## IGHV2-70 Immunoglobulin heavy variable 2-70, Homo sapiens [P01814]

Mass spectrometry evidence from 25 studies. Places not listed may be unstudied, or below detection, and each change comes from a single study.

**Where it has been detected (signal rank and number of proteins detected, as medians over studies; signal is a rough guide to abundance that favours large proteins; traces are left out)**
* mural thrombus	rank 250 of 1700 (1 study)
* blood plasma	rank 240 of 460 (7 studies, 26 to 390)
* blood serum	rank 260 of 520 (5 studies, 160 to 330)
* feces	rank 370 of 610 (1 study)
* sputum	rank 500 of 960 (1 study)
* cerebrospinal fluid	rank 680 of 1200 (2 studies, 600 to 760)
* tear fluid	rank 1800 of 3200 (2 studies, 1700 to 2000)
* skull	rank 2300 of 3300 (1 study)
* colorectal tumor	rank 4500 of 10000 (1 study)
* lung	rank 5100 of 9800 (2 studies, 4400 to 5900)
* breast tumor	rank 4600 of 6700 (1 study)

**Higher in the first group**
* aneurysm tissue without thrombus vs control aorta, in infrarenal abdominal aorta tissue from human adults: 8.9× (n=5)
* reconditioning with whole blood vs decellularized, in tissue-engineered human veins: 4.7× (n=15)